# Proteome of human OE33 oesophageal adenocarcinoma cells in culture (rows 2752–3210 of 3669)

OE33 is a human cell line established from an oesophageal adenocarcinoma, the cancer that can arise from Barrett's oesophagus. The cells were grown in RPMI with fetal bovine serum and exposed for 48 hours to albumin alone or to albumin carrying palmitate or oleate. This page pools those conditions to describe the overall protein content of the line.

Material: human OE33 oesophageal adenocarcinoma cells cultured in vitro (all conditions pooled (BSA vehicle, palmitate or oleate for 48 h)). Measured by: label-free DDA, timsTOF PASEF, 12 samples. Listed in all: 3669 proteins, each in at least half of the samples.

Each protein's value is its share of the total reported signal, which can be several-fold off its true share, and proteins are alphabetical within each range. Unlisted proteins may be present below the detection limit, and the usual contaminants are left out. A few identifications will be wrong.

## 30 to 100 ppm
gene	description
AACS	Acetoacetyl-CoA synthetase
AAK1	AP2-associated protein kinase 1
AARSD1	Alanyl-tRNA editing protein Aarsd1
ACAA1	3-ketoacyl-CoA thiolase, peroxisomal
ADAP1	Arf-GAP with dual PH domain-containing protein 1
ADGRE5	Adhesion G protein-coupled receptor E5
ADPRS	ADP-ribosylhydrolase ARH3
AGL	Glycogen debranching enzyme
AHCTF1	Protein ELYS
AIDA	Axin interactor, dorsalization-associated protein
AKR7A2	Aflatoxin B1 aldehyde reductase member 2
ANAPC4	Anaphase-promoting complex subunit 4
ANKRD28	Serine/threonine-protein phosphatase 6 regulatory ankyrin repeat subunit A
AP1G2	AP-1 complex subunit gamma-like 2
APOBEC3B	DNA dC->dU-editing enzyme APOBEC-3B
ARHGAP26	Rho GTPase-activating protein 26
ARHGEF16	Rho guanine nucleotide exchange factor 16
ASCC2	Activating signal cointegrator 1 complex subunit 2
ATAD2	ATPase family AAA domain-containing protein 2
ATP5MF	ATP synthase F(0) complex subunit f, mitochondrial
ATP6V0D1	V-type proton ATPase subunit d 1
AVL9	Late secretory pathway protein AVL9 homolog
BCKDK	Branched-chain alpha-ketoacid dehydrogenase kinase
BLMH	Bleomycin hydrolase
BSPRY	B box and SPRY domain-containing protein
CCDC9	Coiled-coil domain-containing protein 9
CDS2	Phosphatidate cytidylyltransferase 2
CHD1	Chromodomain-helicase-DNA-binding protein 1
CHD2	Chromodomain-helicase-DNA-binding protein 2
CHLSN	Protein cholesin
CLASP2	CLIP-associating protein 2
CORO7	Coronin-7
COX15	Heme A synthase COX15
CPS1	Carbamoyl-phosphate synthase [ammonia], mitochondrial
CRTAP	Cartilage-associated protein
CWF19L1	CWF19-like protein 1
DDX47	Probable ATP-dependent RNA helicase DDX47
DFFB	DNA fragmentation factor subunit beta
DHRS2	Dehydrogenase/reductase SDR family member 2, mitochondrial
DHTKD1	2-oxoadipate dehydrogenase complex component E1
DHX40	Probable ATP-dependent RNA helicase DHX40
DLG1	Disks large homolog 1
DSCC1	Sister chromatid cohesion protein DCC1
DSG2	Desmoglein-2
EED	Polycomb protein EED
EIF2B4	Translation initiation factor eIF2B subunit delta
EMC1	ER membrane protein complex subunit 1
ERGIC1	Endoplasmic reticulum-Golgi intermediate compartment protein 1
ETHE1	Persulfide dioxygenase ETHE1, mitochondrial
EXOC7	Exocyst complex component 7
FAIM	Fas apoptotic inhibitory molecule 1
FRYL	Protein furry homolog-like
GAA	Lysosomal alpha-glucosidase
GALNS	N-acetylgalactosamine-6-sulfatase
GGH	Gamma-glutamyl hydrolase
GLB1	Beta-galactosidase
GNA11	Guanine nucleotide-binding protein subunit alpha-11
GRN	Progranulin
GSTZ1	Maleylacetoacetate isomerase
GUK1	Guanylate kinase
H1-3	Histone H1.3
H2AC21	Histone H2A type 2-B
HACD2	Very-long-chain (3R)-3-hydroxyacyl-CoA dehydratase 2
HIP1	Huntingtin-interacting protein 1
HLTF	Helicase-like transcription factor
HSD17B2	17-beta-hydroxysteroid dehydrogenase type 2
IKBKG	NF-kappa-B essential modulator
IMPA1	Inositol monophosphatase 1
INTS2	Integrator complex subunit 2
ITCH/WWP1	E3 ubiquitin-protein ligase Itchy homolog
KIF3A	Kinesin-like protein KIF3A
KIFC1	Kinesin-like protein KIFC1
KLC2	Kinesin light chain 2
KLHDC4	Kelch domain-containing protein 4
KRI1	Protein KRI1 homolog
L2HGDH	L-2-hydroxyglutarate dehydrogenase, mitochondrial
LACTB2	Endoribonuclease LACTB2
LANCL2	LanC-like protein 2
LARP7	La-related protein 7
LRRC1	Leucine-rich repeat-containing protein 1
MAD1L1	Mitotic spindle assembly checkpoint protein MAD1
MAN2A1	Alpha-mannosidase 2
MAP2K4	Dual specificity mitogen-activated protein kinase kinase 4
MAPRE2	Microtubule-associated protein RP/EB family member 2
MARCKSL1	MARCKS-related protein
MCAT	Malonyl-CoA-acyl carrier protein transacylase, mitochondrial
MED8	Mediator of RNA polymerase II transcription subunit 8
MGLL	Monoglyceride lipase
MIGA1	Mitoguardin 1
MORF4L1	Mortality factor 4-like protein 1
MRPL20	Large ribosomal subunit protein bL20m
MRPL52	Large ribosomal subunit protein mL52
MRPS16	Small ribosomal subunit protein bS16m
MRPS24	Small ribosomal subunit protein uS3m
MRPS35	Small ribosomal subunit protein mS35
MTPAP	Poly(A) RNA polymerase, mitochondrial
MTX1	Metaxin-1
MYO5A	Unconventional myosin-Va
NAA50	N-alpha-acetyltransferase 50
NARS2	Asparaginyl-tRNA synthetase
NCOR2	Nuclear receptor corepressor 2
NDUFB8	NADH dehydrogenase [ubiquinone] 1 beta subcomplex subunit 8, mitochondrial
NDUFS4	NADH dehydrogenase [ubiquinone] iron-sulfur protein 4, mitochondrial
NELFA	Negative elongation factor A
NGDN	Neuroguidin
NIT2	Omega-amidase NIT2
NUDT1	Oxidized purine nucleoside triphosphate hydrolase
NUP107	Nuclear pore complex protein Nup107
NUP35	Nucleoporin NUP35
ODR4	Protein odr-4 homolog
ORC4	Origin recognition complex subunit 4
OSBPL11	Oxysterol-binding protein-related protein 11
OSBPL9	Oxysterol-binding protein-related protein 9
PACS1	Phosphofurin acidic cluster sorting protein 1
PEX3	Peroxisomal biogenesis factor 3
PHAX	Phosphorylated adapter RNA export protein
PHKB	Phosphorylase b kinase regulatory subunit beta
PIP4K2B	Phosphatidylinositol 5-phosphate 4-kinase type-2 beta
PITHD1	PITH domain-containing protein 1
PNPLA6	Patatin-like phospholipase domain-containing protein 6
POLR2I	DNA-directed RNA polymerase II subunit RPB9
POP1	Ribonucleases P/MRP protein subunit POP1
PPM1F	Protein phosphatase 1F
PPP1R10	Serine/threonine-protein phosphatase 1 regulatory subunit 10
PPP1R8	Nuclear inhibitor of protein phosphatase 1
PPP2R5A	Serine/threonine-protein phosphatase 2A 56 kDa regulatory subunit alpha isoform
PRPF39	Pre-mRNA-processing factor 39
PRPSAP1	Phosphoribosyl pyrophosphate synthase-associated protein 1
QDPR	Dihydropteridine reductase
QSOX2	Sulfhydryl oxidase 2
RB1	Retinoblastoma-associated protein
RBM19	Probable RNA-binding protein 19
RBM34	RNA-binding protein 34
RDH13	Retinol dehydrogenase 13
RLIG1	RNA ligase 1
RNF2	E3 ubiquitin-protein ligase RING2
RPA3	Replication protein A 14 kDa subunit
RRP7A	Ribosomal RNA-processing protein 7 homolog A
RXRA/RXRG/RXRB	Retinoic acid receptor RXR-alpha
S100A14	Protein S100-A14
SCAF1	Splicing factor, arginine/serine-rich 19
SCAF4	SR-related and CTD-associated factor 4
SDCBP	Syntenin-1
SEC24C	Protein transport protein Sec24C
SETD3	Actin-histidine N-methyltransferase
SFXN4	Sideroflexin-4
SHTN1	Shootin-1
SLC25A17	Peroxisomal membrane protein PMP34
SLC25A40	Mitochondrial glutathione transporter SLC25A40
SLC39A7	Zinc transporter SLC39A7
SMARCA1	SWI/SNF-related matrix-associated actin-dependent regulator of chromatin subfamily A member 1
SPAG1	Sperm-associated antigen 1
SRM	Spermidine synthase
SRXN1	Sulfiredoxin-1
STRN3	Striatin-3
SWAP70	Switch-associated protein 70
SYVN1	E3 ubiquitin-protein ligase synoviolin
TAOK1	Serine/threonine-protein kinase TAO1
TAX1BP3	Tax1-binding protein 3
TERF2IP	Telomeric repeat-binding factor 2-interacting protein 1
THG1L	Probable tRNA(His) guanylyltransferase
THOC5	THO complex subunit 5
TMEM87A	Transmembrane protein 87A
TMTC3	Protein O-mannosyl-transferase TMTC3
TNS4	Tensin-4
TOR1AIP2	Torsin-1A-interacting protein 2
TRADD	Tumor necrosis factor receptor type 1-associated DEATH domain protein
TRIM2	Tripartite motif-containing protein 2
TRIM21	E3 ubiquitin-protein ligase TRIM21
TRIM33	E3 ubiquitin-protein ligase TRIM33
TRIM47	E3 ubiquitin-protein ligase TRIM47
TRMT1	tRNA (guanine(26)-N(2))-dimethyltransferase
TUBB2B/TUBB2A	Tubulin beta-2B chain
TUT7	Terminal uridylyltransferase 7
UBE3C	Ubiquitin-protein ligase E3C
UFSP2	Ufm1-specific protease 2
USP15	Ubiquitin carboxyl-terminal hydrolase 15
UTP6	U3 small nucleolar RNA-associated protein 6 homolog
VBP1	Prefoldin subunit 3
VPS36	Vacuolar protein-sorting-associated protein 36
VTI1B	Vesicle transport through interaction with t-SNAREs homolog 1B
WDHD1	WD repeat and HMG-box DNA-binding protein 1
WDR36	WD repeat-containing protein 36
WDR4	tRNA (guanine-N(7)-)-methyltransferase non-catalytic subunit WDR4
WDR70	WD repeat-containing protein 70
XPO6	Exportin-6
YAP1	Transcriptional coactivator YAP1

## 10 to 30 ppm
gene	description
AAR2	Protein AAR2 homolog
ABCB6	ATP-binding cassette sub-family B member 6
ACSF3	Malonate--CoA ligase ACSF3, mitochondrial
ACSS1	Acetyl-coenzyme A synthetase 2-like, mitochondrial
ACTR10	Actin-related protein 10
ADA	Adenosine deaminase
ADO	2-aminoethanethiol dioxygenase
AKR1B10/AKR1B15	Aldo-keto reductase family 1 member B10
AMPD2	AMP deaminase 2
ANK2	Ankyrin-2
ANKHD1	Ankyrin repeat and KH domain-containing protein 1
APAF1	Apoptotic protease-activating factor 1
APOBEC3C	DNA dC->dU-editing enzyme APOBEC-3C
APP	Amyloid-beta precursor protein
ARFIP2	Arfaptin-2
ARIH1	E3 ubiquitin-protein ligase ARIH1
ARRB1	Beta-arrestin-1
ASAP1	Arf-GAP with SH3 domain, ANK repeat and PH domain-containing protein 1
ASAP2	Arf-GAP with SH3 domain, ANK repeat and PH domain-containing protein 2
ATE1	Arginyl-tRNA--protein transferase 1
ATG7	Ubiquitin-like modifier-activating enzyme ATG7
ATP2B1	Plasma membrane calcium-transporting ATPase 1
AURKA	Aurora kinase A
BABAM2	BRISC and BRCA1-A complex member 2
BACC1	BPTF-associated chromatin complex component 1
BMI1	Polycomb complex protein BMI-1
C5orf22	UPF0489 protein C5orf22
CARMIL1	F-actin-uncapping protein LRRC16A
CASC3	Protein CASC3
CCDC12	Coiled-coil domain-containing protein 12
CCDC90B	Coiled-coil domain-containing protein 90B, mitochondrial
CCM2	Cerebral cavernous malformations 2 protein
CCND1	G1/S-specific cyclin-D1
CD44	CD44 antigen
CD81	CD81 antigen
CDC16	Cell division cycle protein 16 homolog
CDCP1	CUB domain-containing protein 1
CETN3	Centrin-3
CGAS	Cyclic GMP-AMP synthase
CISD2	CDGSH iron-sulfur domain-containing protein 2
CLMN	Calmin
CLPX	ATP-dependent clpX-like chaperone, mitochondrial
CLU	Clusterin
CMSS1	Protein CMSS1
COG3	Conserved oligomeric Golgi complex subunit 3
COPZ2	Coatomer subunit zeta-2
COQ5	2-methoxy-6-polyprenyl-1,4-benzoquinol methylase, mitochondrial
COQ7	NADPH-dependent 3-demethoxyubiquinone 3-hydroxylase, mitochondrial
COX6A1	Cytochrome c oxidase subunit 6A1, mitochondrial
CPSF2	Cleavage and polyadenylation specificity factor subunit 2
CPT2	Carnitine O-palmitoyltransferase 2, mitochondrial
CRAT	Carnitine O-acetyltransferase
CRK	Adapter molecule crk
CTH	Cystathionine gamma-lyase
CYFIP2	Cytoplasmic FMR1-interacting protein 2
DCP1A	mRNA-decapping enzyme 1A
DCUN1D5	DCN1-like protein 5
DDR1	Epithelial discoidin domain-containing receptor 1
DGAT1	Diacylglycerol O-acyltransferase 1
DGKA	Diacylglycerol kinase alpha
DHX16	Pre-mRNA-splicing factor ATP-dependent RNA helicase DHX16
DHX38	Pre-mRNA-splicing factor ATP-dependent RNA helicase PRP16
DIMT1	Dimethyladenosine transferase
DIS3	Exosome complex exonuclease RRP44
DNAJA4	DnaJ homolog subfamily A member 4
DNMBP	Dynamin-binding protein
DOCK7	Dedicator of cytokinesis protein 7
DPM1	Dolichol-phosphate mannosyltransferase subunit 1
DPP7	Dipeptidyl peptidase 2
DUSP12	Dual specificity protein phosphatase 12
ECE1	Endothelin-converting enzyme 1
ECI1	Enoyl-CoA delta isomerase 1, mitochondrial
ECT2	Protein ECT2
EHBP1L1	EH domain-binding protein 1-like protein 1
EIF4G3	Eukaryotic translation initiation factor 4 gamma 3
EIPR1	EARP and GARP complex-interacting protein 1
ELF3	ETS-related transcription factor Elf-3
ERBIN	Erbin
ERLEC1	Endoplasmic reticulum lectin 1
FAM3C	Protein FAM3C
FAM98A	Protein FAM98A
FANCI	Fanconi anemia group I protein
FOCAD	Focadhesin
FRK	Tyrosine-protein kinase FRK
FUCA1	Tissue alpha-L-fucosidase
FUT8	Alpha-(1,6)-fucosyltransferase
GABPA	GA-binding protein alpha chain
GALNT1	Polypeptide N-acetylgalactosaminyltransferase 1
GID8	Glucose-induced degradation protein 8 homolog
GLUL	Glutamine synthetase
GMPPA	Mannose-1-phosphate guanylyltransferase regulatory subunit alpha
GNA13	Guanine nucleotide-binding protein subunit alpha-13
GNAI1	Guanine nucleotide-binding protein G(i) subunit alpha-1
GNL3L	Guanine nucleotide-binding protein-like 3-like protein
GNPAT	Dihydroxyacetone phosphate acyltransferase
GOLGA3	Golgin subfamily A member 3
GOLGA4	Golgin subfamily A member 4
GPKOW	G-patch domain and KOW motifs-containing protein
GSE1	Genetic suppressor element 1
GTF2B	Transcription initiation factor IIB
H6PD	GDH/6PGL endoplasmic bifunctional protein
HDAC6	Protein deacetylase HDAC6
HELZ2	3'-5' exoribonuclease HELZ2
HOMER3	Homer protein homolog 3
HPF1	Histone PARylation factor 1
IFRD1	Interferon-related developmental regulator 1
IFT80/TRIM59	Intraflagellar transport protein 80 homolog
IGF2BP1	Insulin-like growth factor 2 mRNA-binding protein 1
IL18	Interleukin-18
INTS1	Integrator complex subunit 1
INTS14	Integrator complex subunit 14
INTS3	Integrator complex subunit 3
INTS7	Integrator complex subunit 7
ISCU	Iron-sulfur cluster assembly enzyme ISCU
ISOC2	Isochorismatase domain-containing protein 2
JAGN1	Protein jagunal homolog 1
KDM2A	Lysine-specific demethylase 2A
KDSR	3-ketodihydrosphingosine reductase
KIAA2013	Uncharacterized protein KIAA2013
KIF23	Kinesin-like protein KIF23
KIF2A	Kinesin-like protein KIF2A
LAMC1	Laminin subunit gamma-1
LIMS1	LIM and senescent cell antigen-like-containing domain protein 1
LMCD1	LIM and cysteine-rich domains protein 1
LSG1	Large subunit GTPase 1 homolog
LYRM7	Complex III assembly factor LYRM7
MAK16	Protein MAK16 homolog
MAN2B1	Lysosomal alpha-mannosidase
MAP1S	Microtubule-associated protein 1S
MAP3K4	Mitogen-activated protein kinase kinase kinase 4
METTL13	eEF1A lysine and N-terminal methyltransferase
METTL15	12S rRNA N(4)-cytidine methyltransferase METTL15
MFN2	Mitofusin-2
MFSD5	Molybdate-anion transporter
MIA2	Melanoma inhibitory activity protein 2
MICAL2/MICAL3	[F-actin]-monooxygenase MICAL2
MMAB	Corrinoid adenosyltransferase MMAB
MPI	Mannose-6-phosphate isomerase
MRM1	rRNA methyltransferase 1, mitochondrial
MROH1	Maestro heat-like repeat-containing protein family member 1
MRPL38	Large ribosomal subunit protein mL38
MRPL9	Large ribosomal subunit protein bL9m
MRPS18B	Small ribosomal subunit protein mS40
MRPS23	Small ribosomal subunit protein mS23
MRPS6	Small ribosomal subunit protein bS6m
MSN	Moesin
MT-ND4	NADH-ubiquinone oxidoreductase chain 4
MTOR	Serine/threonine-protein kinase mTOR
MYH11	Myosin-11
MYO5B	Unconventional myosin-Vb
NBEAL2	Neurobeachin-like protein 2
NCAPD3	Condensin-2 complex subunit D3
NDUFV3	NADH dehydrogenase [ubiquinone] flavoprotein 3, mitochondrial
NEDD1	Protein NEDD1
NEK9	Serine/threonine-protein kinase Nek9
NENF	Neudesin
NLE1	Notchless protein homolog 1
NMRAL1	NmrA-like family domain-containing protein 1
NMT2	Glycylpeptide N-tetradecanoyltransferase 2
NOL11	Nucleolar protein 11
NOM1	Nucleolar MIF4G domain-containing protein 1
NOP53	Ribosome biogenesis protein NOP53
NR2C2AP	Nuclear receptor 2C2-associated protein
NSRP1	Nuclear speckle splicing regulatory protein 1
OGFOD1	Prolyl 3-hydroxylase OGFOD1
OSBPL1A	Oxysterol-binding protein-related protein 1
OSBPL8	Oxysterol-binding protein-related protein 8
PALD1	Paladin
PARN	Poly(A)-specific ribonuclease PARN
PATJ	InaD-like protein
PATL1	Protein PAT1 homolog 1
PCCB	Propionyl-CoA carboxylase beta chain, mitochondrial
PCM1	Pericentriolar material 1 protein
PCYT2	Ethanolamine-phosphate cytidylyltransferase
PDIA5	Protein disulfide-isomerase A5
PEX11B	Peroxisomal membrane protein 11B
PEX19	Peroxisomal biogenesis factor 19
PFN2	Profilin-2
PIN4	Peptidyl-prolyl cis-trans isomerase NIMA-interacting 4
PIR	Pirin
PKIB	cAMP-dependent protein kinase inhibitor beta
PLEKHA7	Pleckstrin homology domain-containing family A member 7
PML	Protein PML
PNPLA2	Patatin-like phospholipase domain-containing protein 2
POLD3	DNA polymerase delta subunit 3
PPAT	Amidophosphoribosyltransferase
PPCS	Phosphopantothenate--cysteine ligase
PPP1R9B	Neurabin-2
PPP4R3A	Serine/threonine-protein phosphatase 4 regulatory subunit 3A
PRCC	Proline-rich protein PRCC
PRORP	Mitochondrial ribonuclease P catalytic subunit
PTDSS1	Phosphatidylserine synthase 1
PTGFRN	Prostaglandin F2 receptor negative regulator
PTGR1	Prostaglandin reductase 1
PTPN23	Tyrosine-protein phosphatase non-receptor type 23
PUM1	Pumilio homolog 1
QKI	KH domain-containing RNA-binding protein QKI
QRICH1	Transcriptional regulator QRICH1
RAB18	Ras-related protein Rab-18
RABEPK	Rab9 effector protein with kelch motifs
RANBP6	Ran-binding protein 6
RASAL2	Ras GTPase-activating protein nGAP
RBPMS	RNA-binding protein with multiple splicing
RELCH	RAB11-binding protein RELCH
RELL1	RELT-like protein 1
RER1	Protein RER1
RGPD8/RGPD5	RANBP2-like and GRIP domain-containing protein 8
RICTOR	Rapamycin-insensitive companion of mTOR
RING1	E3 ubiquitin-protein ligase RING1
RNF25	E3 ubiquitin-protein ligase RNF25
RNF40	E3 ubiquitin-protein ligase BRE1B
RPL22L1	Ribosomal protein eL22-like
RPL36	Large ribosomal subunit protein eL36
RPP40	Ribonuclease P protein subunit p40
RPS6KB1	Ribosomal protein S6 kinase beta-1
RRP15	RRP15-like protein
SCCPDH	Saccharopine dehydrogenase-like oxidoreductase
SCD	Stearoyl-CoA desaturase
SCEL	Sciellin
SCO1	Protein SCO1 homolog, mitochondrial
SCYL3	Protein-associating with the carboxyl-terminal domain of ezrin
SDF2L1	Stromal cell-derived factor 2-like protein 1
SEPHS2	Selenide, water dikinase 2
SH3GL1	Endophilin-A2
SLC16A3	Monocarboxylate transporter 4
SMAD2/SMAD3	Mothers against decapentaplegic homolog 2
SMARCAD1	SWI/SNF-related matrix-associated actin-dependent regulator of chromatin subfamily A containing DEAD/H box 1
SMNDC1	Survival of motor neuron-related-splicing factor 30
SON	Protein SON
SPG7	Mitochondrial inner membrane m-AAA protease component paraplegin
SPNS1	Protein spinster homolog 1
SPRYD7	SPRY domain-containing protein 7
SRFBP1	Serum response factor-binding protein 1
STK10	Serine/threonine-protein kinase 10
STK3	Serine/threonine-protein kinase 3
SUN2	SUN domain-containing protein 2
SUZ12	Polycomb protein SUZ12
SYTL2	Synaptotagmin-like protein 2
TANC1	Protein TANC1
TBCB	Tubulin-folding cofactor B
TBK1	Serine/threonine-protein kinase TBK1
TCIRG1	V-type proton ATPase 116 kDa subunit a 3
THOC1	THO complex subunit 1
TLK2	Serine/threonine-protein kinase tousled-like 2
TM9SF1	Transmembrane 9 superfamily member 1
TMC4	Voltage-gated chloride channel TMC4
TMF1	TATA element modulatory factor
TOLLIP	Toll-interacting protein
TPD52L1	Tumor protein D53
TPX2	Targeting protein for Xklp2
TRIM32	E3 ubiquitin-protein ligase TRIM32
TRIP12	E3 ubiquitin-protein ligase TRIP12
TRMU	Mitochondrial tRNA-specific 2-thiouridylase 1
TTI2	TELO2-interacting protein 2
TUBA1C	Tubulin alpha-1C chain
UBE2Q1	Ubiquitin-conjugating enzyme E2 Q1
UBL7	Ubiquitin-like protein 7
UBR1	E3 ubiquitin-protein ligase UBR1
UEVLD	Ubiquitin-conjugating enzyme E2 variant 3
USP47	Ubiquitin carboxyl-terminal hydrolase 47
UTP18	U3 small nucleolar RNA-associated protein 18 homolog
UTP25	U3 small nucleolar RNA-associated protein 25 homolog
VCPIP1	Deubiquitinating protein VCPIP1
VPS53	Vacuolar protein sorting-associated protein 53 homolog
VWA8	von Willebrand factor A domain-containing protein 8
WDR45B	WD repeat domain phosphoinositide-interacting protein 3
WDR46	WD repeat-containing protein 46
WDR75	WD repeat-containing protein 75
WDR89	WD repeat-containing protein 89
YY1	Transcriptional repressor protein YY1
ZFP36L1	mRNA decay activator protein ZFP36L1
ZNF22	Zinc finger protein 22